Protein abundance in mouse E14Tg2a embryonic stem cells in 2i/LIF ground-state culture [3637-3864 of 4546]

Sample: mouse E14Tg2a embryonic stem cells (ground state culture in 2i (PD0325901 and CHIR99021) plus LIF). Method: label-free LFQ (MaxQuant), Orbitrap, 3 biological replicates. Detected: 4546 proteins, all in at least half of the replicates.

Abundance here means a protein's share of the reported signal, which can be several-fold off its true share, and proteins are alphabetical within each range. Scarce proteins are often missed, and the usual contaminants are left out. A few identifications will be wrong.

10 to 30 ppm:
Broad substrate specificity ATP-binding cassette transporter ABCG2 (Abcg2) [Q7TMS5]; Actin-related protein 8 (Actr8) [Q8R2S9]; Autophagy-related protein 16-1 (Atg16l1) [Q8C0J2]; Ubiquitin-like modifier-activating enzyme ATG7 (Atg7) [Q9D906]; F-actin-uncapping protein LRRC16A (Carmil1) [Q6EDY6]; 3-oxoacyl-[acyl-carrier-protein] reductase (Cbr4) [Q91VT4]; Hsp90 co-chaperone Cdc37-like 1 (Cdc37l1) [Q9CZP7]; Cell division cycle-associated protein 7 (Cdca7) [Q9D0M2]; Cyclin-dependent kinase 5 (Cdk5) [P49615]; Centrosomal protein 43 (Cep43) [Q66JX5]; Cilia- and flagella-associated protein 36 (Cfap36) [Q8C6E0]; Ubiquinone biosynthesis O-methyltransferase, mitochondrial (Coq3) [Q8BMS4]; CTP synthase 2 (Ctps2) [P70303]; Dystroglycan 1 (Dag1) [Q62165]; Deoxycytidine kinase (Dck) [P43346]; Dynactin subunit 5 (Dctn5) [Q9QZB9]; Sister chromatid cohesion protein DCC1 (DSCC1) [Q14AI0]; Interferon-induced, double-stranded RNA-activated protein kinase (Eif2ak2) [Q03963]; RNA polymerase II elongation factor ELL (Ell) [O08856]; Histone acetyltransferase p300 (Ep300) [B2RWS6]; Epithelial cell adhesion molecule (Epcam) [Q99JW5]; Fumarylacetoacetase (Fah) [P35505]; Family with sequence similarity 98, member C (Fam98c) [E9PYD1]; FRY like transcription coactivator (Fryl) [F8VQ05]; Gem-associated protein 6 (Gemin6) [Q9CX53]; Predicted gene 14391 (Gm6710) [A2ART0]; Glycogen synthase kinase-3 alpha (Gsk3a) [Q2NL51]; General transcription factor IIH subunit 2 (Gtf2h2) [Q9JIB4].
Inhibitor of growth protein 4 (Ing4) [Q8C0D7]; Integrin alpha-V (Itgav) [P43406]; Lysine-specific demethylase 4C (Kdm4c) [Q8VCD7]; Kelch-like ECH-associated protein 1 (Keap1) [Q9Z2X8]; L-2-hydroxyglutarate dehydrogenase, mitochondrial (L2hgdh) [Q91YP0]; Ragulator complex protein LAMTOR2 (Lamtor2) [Q9JHS3]; Serine/threonine-protein kinase greatwall (Mastl) [Q8C0P0]; Membrane-bound acylglycerophosphatidylinositol O-acyltransferase MBOAT7 (Mboat7) [Q8CHK3]; Mediator of RNA polymerase II transcription subunit 8 (Med8) [Q9D7W5]; DNA-3-methyladenine glycosylase (Mpg) [Q04841]; Unconventional myosin-VI (Myo6) [Q64331]; N-acylneuraminate-9-phosphatase (Nanp) [Q9CPT3]; Condensin-2 complex subunit G2 (Ncapg2) [Q6DFV1]; Diphosphoinositol polyphosphate phosphohydrolase 1 (Nudt3) [Q9JI46]; Oxysterol-binding protein-related protein 1 (Osbpl1a) [Q91XL9]; Serine/threonine-protein kinase PAK 1 (Pak1) [O88643]; Pantothenate kinase 2, mitochondrial (Pank2) [Q7M753]; Propionyl-CoA carboxylase beta chain, mitochondrial (Pccb) [Q99MN9]; Phagosome assembly factor 1 (Phaf1) [Q922R1]; Polyhomeotic-like protein 1 (Phc1) [Q64028]; Procollagen-lysine,2-oxoglutarate 5-dioxygenase 1 (Plod1) [Q9R0E2]; Peptidyl-prolyl cis-trans isomerase-like 3 (Ppil3) [Q9D6L8]; Ras-related protein Rab-4B (Rab4b) [Q91ZR1]; Receptor-interacting serine/threonine-protein kinase 3 (Ripk3) [Q9QZL0]; Solute carrier family 12 member 2 (Slc12a2) [P55012]; Peroxisomal membrane protein PMP34 (Slc25a17) [O70579]; Structural maintenance of chromosomes protein 6 (Smc6) [Q924W5]; Maspardin (Spg21) [Q9CQC8].
Transcription factor Dp-1 (Tfdp1) [Q08639]; Trafficking protein particle complex subunit 4 (Trappc4) [Q9ES56]; Tubby-related protein 3 (Tulp3) [O88413]; UPF3 regulator of nonsense transcripts homolog B (yeast) (Upf3b) [Q3ULL6]; WD repeat-containing protein 55 (Wdr55) [Q9CX97]; Protein Wiz (Wiz) [O88286].

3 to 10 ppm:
RIKEN cDNA 2700097O09 gene (2700097O09Rik) [Q6PGK3]; Tyrosine-protein kinase ABL2 (Abl2) [Q4JIM5]; BRISC complex subunit Abraxas 2 (Abraxas2) [Q3TCJ1]; Acetyl-coenzyme A synthetase, cytoplasmic (Acss2) [Q9QXG4]; Zinc finger protein AEBP2 (Aebp2) [Q9Z248]; Arf-GAP domain and FG repeat-containing protein 2 (Agfg2) [Q80WC7]; Ankyrin repeat domain-containing protein 10 (Ankrd10) [Q99LW0]; AP-3 complex subunit sigma-1 (Ap3s1) [Q9DCR2]; Brefeldin A-inhibited guanine nucleotide-exchange protein 1 (Arfgef1) [G3X9K3]; Rho GTPase-activating protein 35 (Arhgap35) [Q91YM2]; Damage-control phosphatase ARMT1 (Armt1) [A6H630]; Arginyl-tRNA--protein transferase 1 (Ate1) [Q9Z2A5]; Ubiquitin-like-conjugating enzyme ATG3 (Atg3) [Q9CPX6]; Cysteine protease ATG4B (Atg4b) [Q8BGE6]; Bcl-2 homologous antagonist/killer (Bak1) [O08734]; Bromodomain adjacent to zinc finger domain protein 1A (Baz1a) [O88379]; Bridging integrator 2 (Bin2) [D3Z6Q9]; Golgi-resident adenosine 3',5'-bisphosphate 3'-phosphatase (Bpnt2) [Q80V26]; Bromodomain-containing protein 8 (Brd8) [Q8R3B7]; Caprin-2 (Caprin2) [Q05A80].
CD63 antigen (Cd63) [P41731]; Cell division control protein 45 homolog (Cdc45) [Q9Z1X9]; Sororin (Cdca5) [Q9CPY3]; Chromatin remodeling regulator CECR2 (Cecr2) [E9Q2Z1]; Centromere protein H (Cenph) [Q9QYM8]; Centromere protein U (Cenpu) [Q8C4M7]; Charged multivesicular body protein 6 (Chmp6) [P0C0A3]; CDGSH iron-sulfur domain-containing protein 2 (Cisd2) [Q9CQB5]; COX assembly mitochondrial protein 2 homolog (Cmc2) [Q8K199]; CKLF-like MARVEL transmembrane domain-containing protein 7 (Cmtm7) [Q9ESD6]; Protein canopy homolog 4 (Cnpy4) [Q8BQ47]; Conserved oligomeric Golgi complex subunit 6 (Cog6) [Q8R3I3]; COMM domain-containing protein 4 (Commd4) [Q9CQ02]; COMM domain-containing protein 8 (Commd8) [Q9CZG3]; COMM domain-containing protein 9 (Commd9) [Q8K2Q0]; Catechol O-methyltransferase domain-containing protein 1 (Comtd1) [Q8BIG7]; Carnitine O-palmitoyltransferase 2, mitochondrial (Cpt2) [P52825]; CXXC-type zinc finger protein 1 (Cxxc1) [Q9CWW7]; Death domain-associated protein 6 (Daxx) [O35613]; DENN domain-containing protein 10 (Dennd10) [Q9D8N2].
Probable ATP-dependent RNA helicase DHX35 (Dhx35) [A2ACQ1]; DIS3-like exonuclease 2 (Dis3l2) [Q8CI75]; EEF1A lysine methyltransferase 1 (Eef1akmt1) [Q9CY45]; Eukaryotic translation initiation factor 4E transporter (Eif4enif1) [Q9EST3]; Beta-enolase (Eno3) [P21550]; DNA repair endonuclease XPF (Ercc4) [Q9QZD4]; Persulfide dioxygenase ETHE1, mitochondrial (Ethe1) [Q9DCM0]; Exocyst complex component 7 (Exoc7) [O35250]; Fas apoptotic inhibitory molecule 1 (Faim) [Q9WUD8]; F-box and leucine-rich repeat protein 18 (Fbxl18) [E9PYR1]; Ferrochelatase, mitochondrial (Fech) [P22315]; FYVE, RhoGEF and PH domain-containing protein 1 (Fgd1) [P52734]; FHF complex subunit HOOK interacting protein 2A (Fhip2a) [Q8CDM8]; Folate receptor alpha (Folr1) [P35846]; Ferric-chelate reductase 1 (FRRS1) [Q8K385]; tRNA (cytidine(32)/guanosine(34)-2'-O)-methyltransferase (Ftsj1) [Q8CBC7]; Frataxin, mitochondrial (Fxn) [O35943]; Gamma-glutamylcyclotransferase (Ggct) [Q9D7X8]; DNA replication complex GINS protein PSF3 (Gins3) [Q9CY94]; Golgin subfamily A member 3 (Golga3) [P55937].
Golgin subfamily A member 4 (Golga4) [Q91VW5]; Golgin subfamily A member 5 (Golga5) [Q9QYE6]; GPALPP motifs-containing protein 1 (Gpalpp1) [Q69ZC8]; G patch domain-containing protein 8 (Gpatch8) [A2A6A1]; Protein C10 (Grcc10) [O35127]; General transcription factor IIH subunit 1 (Gtf2h1) [Q9DBA9]; Very-long-chain (3R)-3-hydroxyacyl-CoA dehydratase 2 (Hacd2) [Q9D3B1]; Histidine--tRNA ligase, mitochondrial (Hars2) [Q99KK9]; HCLS1-associated protein X-1 (Hax1) [O35387]; Protein HIRA (Hira) [Q61666]; Protein Hook homolog 3 (Hook3) [Q8BUK6]; (3R)-3-hydroxyacyl-CoA dehydrogenase (Hsd17b8) [P50171]; IQ motif containing GTPase activating protein 3 (Iqgap3) [F8VQ29]; Immunity-related GTPase family M protein 1 (Irgm1) [Q60766]; KN motif and ankyrin repeat domain-containing protein 2 (Kank2) [Q8BX02]; Leucine-rich repeat and calponin homology domain-containing protein 4 (Lrch4) [Q921G6]; Chromatin modification-related protein MEAF6 (Meaf6) [Q2VPQ9]; Mediator of RNA polymerase II transcription subunit 15 (Med15) [Q924H2]; Mediator of RNA polymerase II transcription subunit 18 (Med18) [Q9CZ82]; Mediator of RNA polymerase II transcription subunit 25 (Med25) [Q8VCB2].
Mediator of RNA polymerase II transcription subunit 6 (Med6) [Q921D4]; Menin (Men1) [O88559]; eEF1A lysine and N-terminal methyltransferase (Mettl13) [Q91YR5]; Muskelin (Mkln1) [O89050]; Multiple myeloma tumor-associated protein 2 homolog (Mmtag2) [Q99LX5]; Meiotic nuclear division protein 1 homolog (Mnd1) [Q8K396]; Large ribosomal subunit protein uL10m (Mrpl10) [Q3TBW2]; Small ribosomal subunit protein uS12m (Mrps12) [O35680]; Mitochondrial carrier homolog 1 (Mtch1) [Q791T5]; NADH-ubiquinone oxidoreductase chain 1 (Mtnd1) [P03888]; NADH-ubiquinone oxidoreductase chain 4 (Mtnd4) [P03911]; Methionine synthase reductase (Mtrr) [Q8C1A3]; Protein MTSS 1 (Mtss1) [Q8R1S4]; N-terminal amino-acid N(alpha)-acetyltransferase NatA (Naa12) [Q9CQX6]; Condensin-2 complex subunit D3 (Ncapd3) [Q6ZQK0]; Neutral cholesterol ester hydrolase 1 (Nceh1) [Q8BLF1]; Adaptin ear-binding coat-associated protein 2 (Necap2) [Q9D1J1]; Serine/threonine-protein kinase Nek9 (Nek9) [Q8K1R7]; Nuclear factor related to kappa-B-binding protein (Nfrkb) [Q6PIJ4]; Protein NipSnap homolog 2 (Nipsnap2) [O55126].
Nuclear receptor subfamily 0 group B member 1 (Nr0b1) [Q61066]; 5'(3')-deoxyribonucleotidase, cytosolic type (Nt5c) [Q9JM14]; Protein N-terminal asparagine amidohydrolase (Ntan1) [Q64311]; Kinetochore protein Nuf2 (Nuf2) [Q99P69]; FMR1-interacting protein NUFIP1 (Nufip1) [Q9QXX8]; ORM1-like protein 2 (Ormdl2) [Q9CQZ0]; Prenylcysteine oxidase 1-like (Pcyox1l) [Q8C7K6]; 2',5'-phosphodiesterase 12 (Pde12) [Q3TIU4]; Phosphatidylinositol 3-kinase catalytic subunit type 3 (Pik3c3) [Q6PF93]; DNA-directed RNA polymerase III subunit RPC5 (Polr3e) [Q9CZT4]; Nuclear envelope pore membrane protein POM 121 (Pom121) [Q8K3Z9]; Periphilin-1 (Pphln1) [Q8K2H1]; Serine/threonine-protein phosphatase 2A 55 kDa regulatory subunit B delta isoform (Ppp2r2d) [Q925E7]; Interferon-inducible double-stranded RNA-dependent protein kinase activator A (Prkra) [Q9WTX2]; Prostamide/prostaglandin F synthase (Prxl2b) [Q9DB60]; Pentatricopeptide repeat-containing protein 2, mitochondrial (Ptcd2) [Q8R3K3]; Prostaglandin E synthase 2 (Ptges2) [Q8BWM0]; RAD51-associated protein 1 (Rad51ap1) [Q8C551]; DNA repair and recombination protein RAD54-like (Rad54l) [P70270]; Ran guanine nucleotide release factor (Rangrf) [Q9JIB0].
RNA-binding protein 45 (Rbm45) [Q8BHN5]; REST corepressor 1 (Rcor1) [Q8CFE3]; Retinol dehydrogenase 13 (Rdh13) [Q8CEE7]; RNA polymerase I-specific transcription initiation factor RRN3 (Rrn3) [B2RS91]; Stromal cell-derived factor 2 (Sdf2) [Q9DCT5]; Splicing factor, suppressor of white-apricot homolog (Sfswap) [Q3USH5]; Protein Shroom2 (Shroom2) [A2ALU4]; Mitochondrial glutamate carrier 1 (Slc25a22) [Q9D6M3]; Long-chain fatty acid transport protein 3 (Slc27a3) [O88561]; Synaptosomal-associated protein 29 (Snap29) [Q9ERB0]; Squalene monooxygenase (Sqle) [P52019]; SLIT-ROBO Rho GTPase-activating protein 2 (Srgap2) [Q91Z67]; Signal transducing adapter molecule 1 (Stam) [P70297]; Syntaxin-3 (Stx3) [Q64704]; Syntaxin-7 (Stx7) [O70439]; Transforming acidic coiled-coil-containing protein 2 (Tacc2) [Q9JJG0]; TBC1 domain family member 10B (Tbc1d10b) [Q8BHL3]; Tyrosyl-DNA phosphodiesterase 2 (Tdp2) [Q9JJX7]; Telomeric repeat-binding factor 2 (Terf2) [O35144]; Telomeric repeat-binding factor 2-interacting protein 1 (Terf2ip) [Q91VL8].
Homeobox protein TGIF1 (Tgif1) [P70284]; THAP domain-containing protein 11 (Thap11) [Q9JJD0]; Mitochondrial import inner membrane translocase subunit Tim29 (Timm29) [Q8BGX2]; Transmembrane emp24 domain-containing protein 4 (Tmed4) [Q8R1V4]; TATA element modulatory factor (Tmf1) [B9EKI3]; Thiopurine S-methyltransferase (Tpmt) [O55060]; Translocating chain-associated membrane protein 1 (Tram1) [Q91V04]; Trafficking protein particle complex subunit 5 (Trappc5) [Q9CQA1]; tRNA methyltransferase 10 homolog A (Trmt10a) [Q8C1Z8]; Pseudouridylate synthase TRUB1 (Trub1) [Q8C0D0]; tRNA-splicing endonuclease subunit Sen2 (Tsen2) [Q6P7W5]; Gamma-tubulin complex component 3 (Tubgcp3) [P58854]; Gamma-tubulin complex component 4 (Tubgcp4) [Q9D4F8]; Thioredoxin reductase 3 (Txnrd3) [Q99MD6]; Serine/threonine-protein kinase ULK1 (Ulk1) [O70405]; Protein UXT (Uxt) [Q9WTZ0]; Vacuolar protein sorting-associated protein 33B (Vps33b) [P59016]; Actin-binding protein WASF2 (Wasf2) [Q8BH43]; WASH complex subunit 1 (Washc1) [Q8VDD8]; WD repeat domain phosphoinositide-interacting protein 2 (Wipi2) [Q80W47].
Zinc finger X-chromosomal protein (Zfx) [P17012]; Zinc finger MIZ domain-containing protein 2 (Zmiz2/Zmiz1) [Q8CIE2]; Zinc finger, MYND-type containing 8 (Zmynd8) [A2A483]; Zinc finger protein 281 (Znf281) [Q99LI5]; Zinc finger protein 512 (Znf512) [Q69Z99]; Zinc finger protein 532 (Znf532) [Q6NXK2].